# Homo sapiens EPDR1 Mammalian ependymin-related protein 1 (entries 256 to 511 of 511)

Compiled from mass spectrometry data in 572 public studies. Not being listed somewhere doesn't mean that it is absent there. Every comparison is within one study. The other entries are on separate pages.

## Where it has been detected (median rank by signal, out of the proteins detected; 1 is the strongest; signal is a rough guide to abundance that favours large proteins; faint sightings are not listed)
U937 cells: rank 3400 of 5800 (5 studies, 1800 to 4400)
HCCLM3 cells: rank 3400 of 5800 (1 study)
H1299 cells: rank 3400 of 5700 (2 studies, 2100 to 4600)
HT-29 cells: rank 3900 of 7500 (1 study)
SKOV3-IP1 cells: rank 3600 of 6300 (1 study)
iPSC-derived neurons: rank 4200 of 8200 (2 studies, 2800 to 5500)
liver: rank 3200 of 4900 (7 studies, 2100 to 4000)
medulloblastoma: rank 4100 of 7700 (2 studies, 3800 to 4400)
induced pluripotent stem cells: rank 4100 of 7900 (3 studies, 3500 to 5100)
monocyte-derived macrophages: rank 3600 of 5800 (2 studies, 3300 to 3800)
KG-1a cells: rank 3600 of 6000 (1 study)
HEK293T cells: rank 4000 of 7100 (7 studies, 2100 to 5100)
THP-1 macrophages (Homo sapiens with Vaccinia virus): rank 4000 of 7200 (1 study)
MCF7 cells: rank 4400 of 8600 (2 studies, 3000 to 5700)
NB4 cells: rank 3700 of 6000 (1 study)
TT cells: rank 4400 of 8100 (1 study)
iPSC-derived midbrain progenitor cells: rank 4000 of 6700 (1 study)
articular chondrocytes: rank 4200 of 7200 (1 study)
medulloblastoma tumor: rank 4400 of 8300 (1 study)
pancreatic neuroendocrine neoplasm: rank 4100 of 7000 (1 study)
jejunal enteroids: rank 4000 of 6700 (1 study)
giant cell tumor of bone cells: rank 4100 of 7000 (1 study)
HEK293 cells: rank 4300 of 7600 (12 studies, middle half 3000 to 4900)
kidney cortex: rank 3900 of 6200 (1 study)
enteroids: rank 3900 of 6300 (1 study)
foreskin fibroblasts: rank 4200 of 7200 (1 study)
neural progenitor cells: rank 3800 of 5700 (1 study)
pelvis bone marrow: rank 3700 of 5500 (1 study)
HAP1 cells: rank 4400 of 7800 (2 studies, 4200 to 4600)
Ewing sarcoma xenograft tumors (Homo sapiens with Mus musculus): rank 3800 of 5600 (1 study)
pleura: rank 3800 of 5500 (1 study)
PC-3 cells: rank 4300 of 7200 (6 studies, 2000 to 5100)
iPSC-derived myoblasts: rank 3900 of 5700 (1 study)
A549-hACE2 cells: rank 4200 of 6700 (1 study)
luminal progenitor cells: rank 3900 of 5800 (1 study)
vertebra bone marrow: rank 3800 of 5400 (1 study)
iPSC-derived retinal pigment epithelium: rank 4500 of 7600 (1 study)
HCT116 cells: rank 4600 of 7700 (6 studies, 3100 to 5800)
induced hepatocytes: rank 4000 of 5900 (1 study)
KG-1 cells: rank 4000 of 6000 (1 study)
colorectal tumor: rank 4700 of 8000 (2 studies, 2700 to 6700)
T-ALL cells: rank 4500 of 7500 (1 study)
colon goblet cells: rank 4300 of 6800 (1 study)
iPSC-derived neural cells: rank 4800 of 8300 (1 study)
DAOY cells: rank 4400 of 7000 (1 study)
SU.86.86 cells: rank 4700 of 7900 (1 study)
A549-hACE2 cells (Homo sapiens with Severe acute respiratory syndrome coronavirus 2): rank 4300 of 6700 (1 study)
exocrine pancreas parenchyma: rank 4100 of 5900 (1 study)
hippocampal graft (Homo sapiens with Mus musculus): rank 4700 of 7600 (1 study)
A-498 cells: rank 4600 of 7400 (1 study)
metastatic pancreatic ductal adenocarcinoma tumor: rank 4500 of 7000 (1 study)
U1 cells (Homo sapiens with Human immunodeficiency virus 1): rank 4400 of 6400 (1 study)
embryoid bodies: rank 4700 of 7200 (1 study)
jejunal enterocytes: rank 4300 of 6200 (1 study)
1321N1 cells: rank 5700 of 11000 (1 study)
iPSC-derived cardiac cells: rank 4700 of 6800 (1 study)
CD4+ T cells: rank 5000 of 7700 (1 study)
TEX cells: rank 4700 of 6800 (1 study)
HT-1080 cells: rank 5300 of 8200 (3 studies, 2200 to 6000)
cultured cancer cells: rank 5400 of 8300 (1 study)
BE(2)-C cells: rank 5200 of 7400 (1 study)
SK-N-BE(2) cells: rank 5200 of 7600 (1 study)
NCI-H929 cells: rank 5600 of 8500 (1 study)
ovarian tumor: rank 5900 of 8900 (1 study)
HEK293 Flp-In cells: rank 5800 of 8400 (1 study)
SW1463 cells: rank 5900 of 8600 (1 study)
lentoid bodies: rank 5900 of 8700 (1 study)
NCI-H660 cells: rank 6300 of 9500 (1 study)
Merkel cell carcinoma xenograft tumor (Homo sapiens with Mus musculus): rank 7200 of 11000 (1 study)
LS180 cells: rank 7500 of 11000 (1 study)

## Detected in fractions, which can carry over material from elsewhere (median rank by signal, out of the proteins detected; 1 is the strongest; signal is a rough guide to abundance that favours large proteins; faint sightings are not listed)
substantia nigra, neuromelanin granules: rank 15 of 1800 (1 study)
A549 cells, late endosomes (Homo sapiens with Influenza A virus): rank 31 of 7200 (1 study)
substantia nigra pars compacta, neuromelanin granules: rank 20 of 1200 (1 study)
A549 cells, early endosomes (Homo sapiens with Influenza A virus): rank 180 of 7400 (1 study)
cerebellum, extracellular matrix: rank 69 of 390 (1 study)
engineered vascular tissue, soluble extract: rank 570 of 8100 (1 study)
angular gyrus, sarkosyl-insoluble fraction: rank 430 of 4000 (1 study)
SW480 cells, culture medium: rank 580 of 5100 (1 study)
A549 cells, culture medium: rank 450 of 2900 (2 studies, 340 to 560)
cerebrospinal fluid, bead-enriched fraction: rank 340 of 1500 (1 study)
LS1034 cells, culture medium: rank 690 of 5700 (1 study)
AsPC-1 cells, culture medium: rank 350 of 1300 (1 study)
MHCC97L cells, culture medium: rank 330 of 1100 (1 study)
myotubes, culture medium: rank 590 of 2500 (1 study)
MDA-MB-231 cells, culture medium: rank 590 of 2300 (2 studies, 440 to 750)
pancreatic ductal adenocarcinoma cells, secretome: rank 900 of 3100 (1 study)
engineered vascular tissue, ECM-enriched extract (guanidine): rank 1600 of 7800 (1 study)
brain white matter, myelin: rank 1200 of 4600 (1 study)
cerebral cortex, microvessels: rank 1700 of 6100 (1 study)

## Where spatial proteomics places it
lysosome: U2OS cells, liver, SGBS adipocytes, A549 cells
Golgi apparatus, including endosome and lysosome: HCC827 cells, MCF7 cells, U251 cells

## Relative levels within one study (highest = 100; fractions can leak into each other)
HCC1569 cells 100, HCC1187 cells 92, HCC1937 cells 64, LCC2 cells 41, down to MCF7 cells 16
HCC38 cells 100, SUM149PT cells 73, HCC1143 cells 42, MDA-MB-157 cells 36, down to T47D cells 11
HCC1937 cells 100, MDA-MB-231 cells 99, HCC1599 cells 33, SUM185PE cells 14, down to MDA-MB-453 cells 8
hepatic stellate cells 100, Kupffer cells 8, liver sinusoidal endothelial cells 6
SK-MEL-3 cells 100, G-361 cells 41, SK-MEL-1 cells 25, RPMI-7951 cells 19, down to A375 cells 8
ALL-PO cells 100, COG-LL-355h cells 97, CCRF-HSB-2 cells 92, TMD5 cells 89, down to TANOUE cells 12
iPSC-derived endothelial cells 100, induced pluripotent stem cells 23
SNU-387 cells 100, HuH-1 cells 48, HepG2 cells 42, HLE cells 36, down to PLC/PRF/5 cells 5
NCI-H1975 cells 100, NCI-H2030 cells 92, LPS141 cells 57, Jurkat cells 42, down to SK-MEL-147 cells 21
HepG2 cells 100, GAMG cells 86, Jurkat cells 64, U2OS cells 52, down to K562 cells 1
SNU-387 cells 100, HuH-1 cells 49, HepG2 cells 42, HLE cells 37, down to PLC/PRF/5 cells 5
GIN31 cells 100, GIN28 cells 30, astrocytes 27, GIN8 cells 26
GIN31 cells membranes 100, GIN8 cells membranes 29, GIN28 cells membranes 29, astrocytes membranes 13
JHOC-5 cells 100, CaOV3 cells 97, SK-OV-3 cells 74, KURAMOCHI cells 35
fractions of MDA-MB-231 cells: large extracellular vesicles 100, blebbisomes 38, motile vesicles 31, small extracellular vesicles 9

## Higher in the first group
human 1BR3-hTERT immortalized fibroblasts | 6 Gy irradiation (48 h) vs untreated, in PBRM1 knockout cells | 2.1-fold (n=2)
human 22Rv1 prostate cancer cells vs human RWPE-1 benign prostate epithelial cells | 22Rv1 prostate cancer cells vs benign RWPE-1 cells, both in MEM | quantified only in 22Rv1 (n=3)
human A673 Ewing sarcoma cells with doxycycline-inducible EWSR1-FLI1 shRNA | doxycycline-induced EWSR1-FLI1 knockdown vs untreated | 1.7-fold (n=3)
human ASC/TERT1 adipose-derived mesenchymal stem cells carrying an empty vector | osteogenic induction for 14 days vs growth medium (day 0), mock control cells | 3.6-fold (n=3)
primary B cells isolated from human peripheral blood and cultured | EBV infection (4 days) vs uninfected | 2.7-fold (n=3)
primary B cells isolated from human peripheral blood and cultured | EBV infection (7 days) vs uninfected | 3.2-fold (n=3)
primary B cells isolated from human peripheral blood and cultured | EBV infection (14 days) vs uninfected | 4.1-fold (n=3)
primary B cells isolated from human peripheral blood and cultured | EBV infection (28 days) vs uninfected | 5.3-fold (n=3)
human CHLA-10 Ewing sarcoma cells with doxycycline-inducible EWSR1-FLI1 shRNA | doxycycline-induced EWSR1-FLI1 knockdown vs untreated | 1.7-fold (n=3)
conditioned basal media from primary human coronary artery smooth muscle cells | wild-type anastellin (30 µM, 24 h) vs untreated | 3.1-fold (n=3)
10-week cortical organoids differentiated from human induced pluripotent stem cells vs human induced pluripotent stem cells (UCLiOO017-A-1 line) | cortical organoids (IDMA medium) vs undifferentiated iPSCs | quantified only in IDMA organoid (n=3)
10-week cortical organoids differentiated from human induced pluripotent stem cells vs human induced pluripotent stem cells (UCLiOO017-A-1 line) | cortical organoids (BrainPhys medium) vs undifferentiated iPSCs | quantified only in BrainPhys organoid (n=3)
cultured human cells | covalent PIN1 inhibitor CL41 vs DMSO | 1.9-fold (n=2)
cultured human cells | covalent PIN1 inhibitor CL71 vs DMSO | 1.7-fold (n=2)
cultured human cells | covalent PIN1 inhibitor CL74 vs DMSO | 1.3-fold (n=2)
human neocortex-derived neuroepithelial stem cell cultures | 30 days of differentiation vs undifferentiated stem cells | 4.7-fold (n=3)
human neocortex-derived neuroepithelial stem cell cultures | 60 days of differentiation vs undifferentiated stem cells | 9.2-fold (n=3)
human neocortex-derived neuroepithelial stem cell cultures | 90 days of differentiation vs undifferentiated stem cells | 11-fold (n=3)
human neocortex-derived neuroepithelial stem cell cultures | 120 days of differentiation vs undifferentiated stem cells | 9.3-fold (n=2)
embryoid bodies differentiated from human hi12 iPSCs vs human hi12 induced pluripotent stem cells | embryoid bodies vs iPSCs | 1.8-fold (n=3)
human GSC456 glioblastoma stem cells | YRDC knockdown vs control knockdown, both in high threonine medium | 1.3-fold (n=4)
human HCC827 lung adenocarcinoma cells | gefitinib-resistant HCC827/GR vs parental HCC827 | quantified only in GR resistant (n=3)
human HCT116 cells with auxin-inducible degron-tagged UPF1 | auxin-induced UPF1 depletion (18 h) vs DMSO | 1.5-fold (n=5)
human HEK293 cells | COX6B1 knockout vs wild type | 1.5-fold (n=3)
human HEK293 cells | AOX expression in COX6B1 knockout vs COX6B1 knockout | 1.6-fold (n=3)
human HEK293 cells | ATP5F1B knockout vs wild type | 3-fold (n=3)
human HEK293 cells | SDHA knockout vs control | 3.3-fold (n=3)
human HEK293 wild-type cells | hypoxia (1% O2, 1 week) vs normoxia (21% O2) | 2.3-fold (n=3)
human HEK293T cells | chronic heat stress 39 °C for 4 days vs 37 °C, wild type | 1.7-fold (n=3)
human HEK293T cells | chronic heat stress 39 °C for 4 days vs 37 °C, Hsp90α knockout | 1.9-fold (n=3)
human HEK293T cells | chronic heat stress 39 °C for 4 days vs 37 °C, Hsp90β knockout | 2-fold (n=3)
human HEK293T cells | TIMMDC1 knockout vs wild type | quantified only in TIMMDC1 KO (n=3)
CD34-positive hematopoietic stem cells from mobilized peripheral blood of healthy donors, expanded in vitro | 14 days on 2D polystyrene vs day 0 | 1.7-fold (n=4)
CD34-positive hematopoietic stem cells from mobilized peripheral blood of healthy donors, expanded in vitro | 14 days on 3D PDMS scaffolds vs day 0 | 2-fold (n=4)
3D spheroids of primary human hepatocytes | serum-free substitute vs fetal bovine serum at seeding, 1 week culture | 1.5-fold (n=4)
human HT-1080 fibrosarcoma cells | miR-940 overexpression vs control pre-miR transfection | 1.9-fold (n=4)
human HT29 colorectal cancer cells | PHD2 and GSTP1 double knockout vs control | 1.7-fold (n=3)
human Huh7 cells | 10 µM DUBTAC A1 (48 h) vs DMSO | 2.2-fold (n=3)
proliferative early-passage human IMR90 lung fibroblasts | Inflachromene (5 days) vs untreated | quantified only in Inflachromene (n=3)
proliferative early-passage human IMR90 lung fibroblasts | serum starvation (0.01% FBS, 1 day) vs complete medium | 1.9-fold (n=3)
human hiPSC-derived Ngn2-induced neurons vs human hiPSCs | Ngn2-induced neurons (18 days) vs hiPSCs | 6.8-fold (n=2)
H9 human embryonic stem cells differentiating into induced neurons by NGN2 induction | day 1 vs day 0 of neuronal differentiation | 1.6-fold (n=2)
H9 human embryonic stem cells differentiating into induced neurons by NGN2 induction | day 2 vs day 0 of neuronal differentiation | 1.8-fold (n=2)
H9 human embryonic stem cells differentiating into induced neurons by NGN2 induction | day 4 vs day 0 of neuronal differentiation | 2.1-fold (n=2)
H9 human embryonic stem cells differentiating into induced neurons by NGN2 induction | day 6 vs day 0 of neuronal differentiation | 2.1-fold (n=2); this study has 3 more such comparisons
human iPSC-derived cells carrying doxycycline-inducible NGN2, cultured feeder-free | day 7 of neuronal induction vs undifferentiated iPSCs | 8.2-fold (n=3)
human iPSC-derived cells carrying doxycycline-inducible NGN2, cultured feeder-free | day 14 of neuronal induction vs undifferentiated iPSCs | 8.1-fold (n=3)
human iPSC-derived endothelial cells vs human induced pluripotent stem cells | iPSC-derived endothelial cells (day 21) vs undifferentiated iPSCs | 4.4-fold (n=3)
human KOLF2.1J iPSCs differentiated into neurons in culture | day 3 of neuronal differentiation vs undifferentiated iPSCs | 2.2-fold (n=5)
human KOLF2.1J iPSCs differentiated into neurons in culture | day 7 of neuronal differentiation vs undifferentiated iPSCs | 2-fold (n=5)
human KOLF2.1J iPSCs differentiated into neurons in culture | day 10 of neuronal differentiation vs undifferentiated iPSCs | 2-fold (n=5)
human KOLF2.1J iPSCs differentiated into neurons in culture | day 14 of neuronal differentiation vs undifferentiated iPSCs | 1.5-fold (n=5)
human NGN3-inducible iPSC-derived neurons (NGN3m line) differentiated in culture | day 5 vs day 3 of doxycycline-induced NGN3 differentiation | 1.6-fold (n=3)
human JMSU1 bladder cancer cells | erdafitinib-resistant vs parental | quantified only in resistant (n=3)
adjacent non-tumour kidney tissue from patients with chromophobe renal cell carcinoma | chromophobe renal cell carcinoma tumour vs adjacent healthy kidney tissue | 26-fold (n=10)
immortalized human KM155C25 skeletal muscle satellite cells | differentiation day 1 (24 h) vs proliferating myoblasts (day -1) | 1.4-fold (n=3)
immortalized human KM155C25 skeletal muscle satellite cells | differentiation day 2 (48 h) vs proliferating myoblasts (day -1) | 1.6-fold (n=3)
immortalized human KM155C25 skeletal muscle satellite cells | differentiation day 3 (72 h) vs proliferating myoblasts (day -1) | 1.6-fold (n=3)
immortalized human KM155C25 skeletal muscle satellite cells | differentiation day 4 (96 h) vs proliferating myoblasts (day -1) | 1.5-fold (n=3)
liver tissue from patients with hepatocellular carcinoma | hepatocellular carcinoma tumor vs adjacent non-tumor tissue | 2.1-fold (n=124)
immune cell-depleted cell pellets (tumor, hepatocyte and stromal cells) from liver tissue of patients with hepatocellular carcinoma | hepatocellular carcinoma tumor vs adjacent non-tumorous liver | 2.7-fold (n=29)
human LUHMES cells differentiated towards neurons in culture | day 15 of differentiation vs day 0, wild type | 1.7-fold (n=3)
membrane proteins from human lung adenocarcinoma cell lines | CL1-5 cell line vs CL1-0 cell line | quantified only in CL1-5 (n=3)
human MCF-7 breast cancer cells FACS-sorted from 3D spheroids | co-culture with neural progenitor cells vs spheroids alone | 1.8-fold (n=4)
human MDA-MB-231 breast cancer cells | palbociclib (7 days) vs DMSO, in serum-containing medium | 1.4-fold (n=2)
human MDA-MB-231 breast cancer cells | palbociclib (7 days) vs DMSO, serum-free medium for the last 24 h | 1.5-fold (n=3)
human MDA-MB-231 breast cancer cells vs human MCF-10A breast epithelial cells | MDA-MB-231 triple-negative breast cancer cells vs non-tumorigenic MCF-10A cells | 4.3-fold (n=9)
WHO grade I meningioma tumour tissue from patients | formalin-fixed paraffin-embedded vs fresh frozen preservation | 2-fold (n=8)
conditioned medium of human MIA PaCa-2 cells | MMP15 siRNA vs control siRNA | 1.6-fold (n=3)
human MM.1S multiple myeloma cells | E14 (1 µM, 18 h) vs DMSO | 2.3-fold (n=4)
human high-grade serous ovarian cancer cells | BCL2 inhibitor (72 h) vs DMSO | 1.7-fold (n=3)
human high-grade serous ovarian cancer cells | MEK inhibitor (72 h) vs DMSO | 1.5-fold (n=3)
human OVCAR3 ovarian cancer cells | wheldone (1 µM, 24 h) vs DMSO | 1.5-fold (n=3)
human PaTu-8902 pancreatic cancer cells | 500 nM brequinar (7 days) vs DMSO | 2.1-fold (n=3)
human PaTu-8902 pancreatic cancer cells | 5 uM brequinar (7 days) vs DMSO | 2-fold (n=3)
human PC-3 prostate cancer cells | long-term zinc treatment vs untreated | 2.8-fold (n=3)
human PC3 prostate cancer cells vs human RWPE-1 benign prostate epithelial cells | PC3 prostate cancer cells vs benign RWPE-1 cells, both in MEM | quantified only in PC3 (n=3)
human ReNcell neural stem cells differentiated into neurons | day 18 vs day 0 of neuronal induction, 2D culture | 2.3-fold (n=2)
human ReNcell neural stem cells differentiated into neurons | day 3 vs day 0 of neuronal induction, 3D culture | 2.2-fold (n=2)
human ReNcell neural stem cells differentiated into neurons | day 8 vs day 0 of neuronal induction, 3D culture | 2.4-fold (n=2)
human ReNcell neural stem cells differentiated into neurons | day 18 vs day 0 of neuronal induction, 3D culture | 2.2-fold (n=2)
human SH-SY5Y neuroblastoma cells | retinoic acid (7 days) vs vehicle | quantified only in RA 7 d (n=3)
human SH-SY5Y neuroblastoma cells | heterozygous USP7 knockout vs wild type, undifferentiated | 1.6-fold (n=3)
human SH-SY5Y neuroblastoma cells | differentiated vs undifferentiated, wild type | 4.6-fold (n=3)
human SH-SY5Y neuroblastoma cells | differentiation for 10 days vs undifferentiated, wild type | 2.3-fold (n=3)
post-mortem middle temporal lobe grey matter from human donors | early-onset Alzheimer's disease vs age-matched cognitively unimpaired younger controls | 1.6-fold (n=11)
human THP-1 cells | DYRK1A inhibitor SM13797 (24 h) vs DMSO | 1.7-fold (n=3)
PMA-differentiated human THP-1 macrophages | MVA infection (12 h) vs mock-infected (12 h) | 1.7-fold (n=2)
PMA-differentiated human THP-1 macrophages | MVA infection with cytosine arabinoside (12 h) vs mock-infected (12 h) | 1.6-fold (n=2)
human U937 promonocytic cells | DON vs untreated | 1.6-fold (n=3)
human U937 promonocytic cells | DON plus prostratin vs untreated | 1.5-fold (n=3)
urine of people in living kidney transplantation | recipients 4 weeks after transplantation vs donors before transplantation | 2-fold (n=23)
human WERI-RB1 retinoblastoma cells | etoposide-resistant WERI-ETOR vs parental WERI-RB1 | 1.8-fold (n=5)

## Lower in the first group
human A375 melanoma cells | CR-1-31-B (10 nM, 36 h) vs DMSO | 1.7-fold (n=4)
primary human brain astrocytes cultured from healthy cortical tissue | SARS-CoV-2 infection vs mock | 2.1-fold (n=3)
primary human brain astrocytes cultured from healthy cortical tissue | HIV-1 and SARS-CoV-2 co-infection vs mock | 2.5-fold (n=3)
surgically resected breast tissue from patients with triple-negative breast cancer | triple-negative breast tumor vs matched adjacent non-tumor tissue | 2.2-fold (n=9)
differentiated brown adipocytes cultured from human supraclavicular adipose tissue | siRNA vs scrambled control siRNA | 3-fold (n=4)
human BT-549 breast cancer cells vs human MCF-10A breast epithelial cells | BT-549 triple-negative breast cancer cells vs non-tumorigenic MCF-10A cells | 1.9-fold (n=9)
human Calu-3 cells | SARS-CoV-2 infection (24 h) vs mock | 1.4-fold (n=3)
human Calu-3 lung adenocarcinoma cells | ancestral SARS-CoV-2 (7 days) vs UV-inactivated ancestral virus | 1.4-fold (n=3)
brain microvessels isolated from post-mortem human cortex | development group (neonates and infants) vs children and adults | 14-fold (n=10)
immature hepatocytes (day 16 of differentiation) derived from human embryonic stem cells | HNF4A DNA-binding domain deletion vs wild type, at day 16 | 2-fold (n=4)
NP-40-soluble fraction of human IMR90 lung fibroblasts | replicative senescent vs proliferative, both ATP-supplemented | quantified only in Proliferative ATP (n=4)
human IMR90 lung fibroblasts | replicative senescent vs proliferative cells | quantified only in Proliferative (n=4)
human IMR90 lung fibroblasts | replicative senescence vs proliferative | quantified only in Proliferative (n=4)
human IMR90 lung fibroblasts | replicative senescence vs proliferative, both treated with 8 uM Bortezomib for 4 h | quantified only in Prolif. + Bortezomib (n=4)
human induced pluripotent stem cells 201B7 vs human dermal fibroblasts HDF1388 in culture | iPSC 201B7 vs parental dermal fibroblasts | 14-fold (n=3)
human iPSC-derived (KOLF2.1J) neurons differentiated for 21 days | HSV-1 (MOI 1, 5 days) vs mock infection | 1.9-fold (n=3)
early-stage non-small cell lung cancer tumours | squamous cell carcinoma vs adenocarcinoma | 1.8-fold (n=32)
early-stage non-small cell lung cancer tumours | large cell carcinoma vs adenocarcinoma | 1.4-fold (n=22)
early-stage non-small cell lung cancer tumours | large cell neuroendocrine carcinoma vs adenocarcinoma | 1.6-fold (n=10)
human induced pluripotent stem cell-derived retinal pigment epithelium monolayers | 48 h after enzymatic dissociation vs undissociated monolayer | 1.5-fold (n=3)
human SK-N-BE2 neuroblastoma cells | VZV infection (22 h) vs uninfected | 1.6-fold (n=4)
human SK-N-BE2 neuroblastoma cells expressing Cas9 | MPP8 knockout vs non-targeting control | 2.2-fold (n=3)
human U251 glioblastoma cells | 10 µM L41 (72 h) vs untreated | 1.5-fold (n=3)
human U-2 OS osteosarcoma cells | CPSF6 knockdown vs non-silencing control, both at 37 °C | 1.6-fold (n=4)
human U-2 OS osteosarcoma cells | 32 °C vs 37 °C in non-silencing control cells | 2.6-fold (n=4)
human U-2 OS osteosarcoma cells | 32 °C vs 37 °C in CPSF6 knockdown cells | 2-fold (n=4)

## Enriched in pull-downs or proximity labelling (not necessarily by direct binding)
anti-p62 immunoprecipitates from human A549 cells vs IgG control immunoprecipitates from human A549 cells | p62 pull-down vs IgG control, untreated cells | 16-fold (n=4)
anti-HA Lyso-IP from human ARPE19 cells | TMEM192-HA Lyso-IP of wild type cells vs cells without HA tag | quantified only in wild type (n=4)
human cerebrospinal fluid peptides in the flow-through of mixed-mode anion exchange glycopeptide enrichment | nanoparticle set B enrichment vs no nanoparticles | quantified only in Nanoparticle B (n=2)
Strep-Tactin pull-downs from human HEK293 cells with doxycycline-induced tagged protein expression | SLC12A6 pull-down vs GFP-SH control pull-down | 27-fold (n=2)
Strep-Tactin pull-downs from human HEK293 Jump-In cells expressing Strep-HA tagged bait | SLC6A8 wild-type pull-down vs GFP alone | quantified only in SLC6A8 WT (n=2)
StrepTactin pull-downs from doxycycline-induced human HEK 293 cells overexpressing a Strep-HA-tagged bait | SLC4A4 pull-down vs GFP alone | quantified only in SLC4A4 (n=2)
lysosome immunoprecipitations from human 293T cells expressing tagged TMEM192 | TMEM192-3xHA vs TMEM192-2xFLAG IP, in parental cells | quantified only in PAR HA LysoIP (n=4)
lysosome immunoprecipitations from human 293T cells expressing tagged TMEM192 | TMEM192-3xHA vs TMEM192-2xFLAG IP, in TECPR2 mutant cells | quantified only in MUT HA LysoIP (n=4)
probe-labelled protein enrichments from human HEK293T cells | N3pSof probe (200 µM) vs DMSO | quantified only in N3pSof 200 µM (n=4)
probe-labelled protein enrichments from human HEK293T cells | proN6pA probe (100 µM) vs DMSO | quantified only in proN6pA 100 µM (n=4)
streptavidin pull-downs from patient-derived glioblastoma culture U3047MG | endocytosed biotinylated capture vs control capture, hypoxia | 23-fold (n=3)
streptavidin pull-downs from patient-derived glioblastoma culture U3017MG | endocytosed biotinylated capture vs control capture, hypoxia | 13-fold (n=3)
primary high-grade serous ovarian cancer cells derived from patient ascites and cultured ex vivo | 3D spheres enriched for cancer stem cells vs adherent 2D culture | 4.9-fold (n=10)
surface-biotinylated proteins from human U-87 MG glioblastoma cells | biotin-labelled surface pull-down vs no-biotin control | quantified only in U87 biotin (n=3)
streptavidin pull-downs from human U87MG glioma cells | surface-biotinylated capture vs control capture, normoxia | 6.8-fold (n=3)
streptavidin pull-downs from human U87MG glioma cells | endocytosed biotinylated capture vs control capture, normoxia | 9.2-fold (n=3)
streptavidin pull-downs from human U87MG glioma cells | endocytosed biotinylated capture vs control capture, hypoxia | 7.3-fold (n=3)

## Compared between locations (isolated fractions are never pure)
Homo sapiens A549 cells | late vs early endosomes, infected without amphotericin B | 5.7-fold higher (n=3)
cortical brain tissue of healthy adult humans | isolated cerebral vessels vs bulk cortical tissue | 2.3-fold lower (n=4)
Homo sapiens | cultured fibroblasts vs cultured keratinocytes | 2.5-fold higher (n=5)
Homo sapiens culture medium | dermal stromal cell secretome vs adipose stromal cell secretome | 8.6-fold lower (n=3)
laser-capture microdissected formalin-fixed lung tissue from humans | epithelium overlying fibroblastic foci vs IPF alveoli | 1.6-fold higher (n=11)
Homo sapiens | HCT116 vs HCT15 cells, both with BSA vehicle | 1.9-fold lower (n=6)
Homo sapiens | HepG2 cells vs PH5CH hepatocytes | 1.7-fold higher (n=3)
Homo sapiens | HUVECs vs iPSCs | quantified only in iPSC (n=3)
Homo sapiens | KURAMOCHI vs CAOV3 cells | 2.5-fold lower (n=6)
human heart tissue biopsies from patients undergoing mitral valve surgery | left atrium vs left ventricle | 3.6-fold lower (n=3)
extracellular vesicles from human MDA-MB-231 breast cancer cells | MoVes vs small EVs | 3.5-fold higher (n=3)
Homo sapiens | islets vs exocrine tissue, non-pregnant | 1.9-fold higher (n=6)
Homo sapiens | fibroblast-like synoviocytes vs mesenchymal stromal cells | 4.1-fold higher (n=5)
laser-microdissected formalin-fixed post-mortem human brain tissue | white matter vs cortex in control brain | 1.6-fold lower (n=3)